== Cerebrospinal fluid metabolites in NOD-SCID mice with CNS leukemia xenografts versus healthy controls ==

Immunodeficient NOD-SCID mice received human SEM cells directly into the cisterna magna. SEM is a B-cell precursor acute lymphoblastic leukemia line. The mice were kept until they reached terminal disease, about four weeks later. Cerebrospinal fluid from these mice and from healthy untreated mice collected on the same day was profiled for polar metabolites by targeted HILIC LC-MS, with blood-tinged samples excluded.

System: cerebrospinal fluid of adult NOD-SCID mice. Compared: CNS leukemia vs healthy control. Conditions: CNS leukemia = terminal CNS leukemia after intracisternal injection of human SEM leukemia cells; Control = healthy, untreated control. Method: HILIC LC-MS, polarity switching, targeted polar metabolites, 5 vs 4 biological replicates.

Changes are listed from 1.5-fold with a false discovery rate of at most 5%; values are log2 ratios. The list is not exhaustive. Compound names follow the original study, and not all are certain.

Of 77 compounds compared, 10 were higher and 16 lower in “CNS leukemia” than in “Control”.

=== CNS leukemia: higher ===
- Thymidine — +2.5
- Thymine — +1.8
- Asymmetric dimethylarginine — +1.6
- Proline — +1.5
- Guanidoacetic acid — +1.3
- Uric acid — +1.3
- Lactic acid — +1.2
- Allantoin — +0.9
- Pseudouridine — +0.9
- N-Formylmethionine — +0.6

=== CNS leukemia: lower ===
- Guanine — -4.7
- Cytosine — -1.8
- Arginine — -1.6
- Methionine — -1.6
- Methionine sulfoxide — -1.5
- Cytidine — -1.5
- Isoleucine — -1.4
- Tyrosine — -1.4
- Argininosuccinic acid — -1.3
- Histidine — -1.2
- Tryptophan — -1.1
- Phosphoenolpyruvic acid — -0.9
- 2-Oxoisovaleric acid — -0.8
- 3-Phosphoglyceric acid — -0.8
- Glutamine — -0.8
- Lysine — -0.8

Several essential amino acids are lower in leukemic CSF, including methionine, isoleucine, histidine, tryptophan and lysine, as are tyrosine, arginine and glutamine, which fits uptake by leukemia cells growing in a nutrient-poor fluid. Thymidine, thymine, uric acid, allantoin and pseudouridine are higher, pointing to nucleotide breakdown or cell turnover, and lactate is also raised. The mice were at a terminal stage, so systemic illness and the leukemia cells present in the fluid may both contribute.